== Rhodotorula toruloides RHTO_06555 (Aldo/keto reductase) ==

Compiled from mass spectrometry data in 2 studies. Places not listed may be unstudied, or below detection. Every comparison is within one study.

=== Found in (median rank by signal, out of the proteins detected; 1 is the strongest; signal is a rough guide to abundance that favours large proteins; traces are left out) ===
cultured cells [#1800 of 3100 (1 study)]

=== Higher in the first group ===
Rhodotorula toruloides CBS 14 cells grown in batch bioreactor cultures under nitrogen limitation | xylose vs glucose as sole carbon source | 9.4x (n=3)

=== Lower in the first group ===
Rhodotorula toruloides cells grown on xylose in batch bioreactors | 120 h stationary phase vs 48 h exponential phase | 4.2x (n=3)
Rhodotorula toruloides cells grown on xylose in batch bioreactors | 168 h late stationary phase vs 48 h exponential phase | 6.5x (n=3)